## Amino acid ABC transporter, permease/substrate-binding protein (SAUSA300_1808), Staphylococcus aureus [A0A0H2XH31]

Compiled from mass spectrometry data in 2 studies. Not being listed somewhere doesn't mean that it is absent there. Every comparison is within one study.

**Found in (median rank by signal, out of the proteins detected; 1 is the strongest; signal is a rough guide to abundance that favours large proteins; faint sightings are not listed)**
  cultured cells  no. 900 of 1500 (1 study)

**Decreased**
  6 h vs 3 h of growth — cells of Staphylococcus aureus USA300 LAC grown in TSB — 2x (n=4)
  16 h vs 3 h of growth — cells of Staphylococcus aureus USA300 LAC grown in TSB — 3.3x (n=4)
  16 h vs 3 h of growth — secreted proteins from Staphylococcus aureus USA300 LAC cultures grown in TSB — 4.2x (n=4)